# Bacillus subtilis yflK Uncharacterized protein YflK

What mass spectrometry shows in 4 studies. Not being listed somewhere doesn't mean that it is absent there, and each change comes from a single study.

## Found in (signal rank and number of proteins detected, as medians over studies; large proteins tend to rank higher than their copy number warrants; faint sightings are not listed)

  cultured cells; #1000 of 1800 (3 studies, 360 to 1200)
  pellicle biofilm; #1400 of 2500 (1 study)

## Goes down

  ymcA deletion vs wild type, late exponential phase — Bacillus subtilis 168 cells grown in LB — 1.7-fold (n=4)
  20 h vs 8 h of biofilm growth — pellicle biofilm of Bacillus subtilis NCIB 3610 — 2.1-fold (n=3)
  32 h vs 8 h of biofilm growth — pellicle biofilm of Bacillus subtilis NCIB 3610 — 2.1-fold (n=3)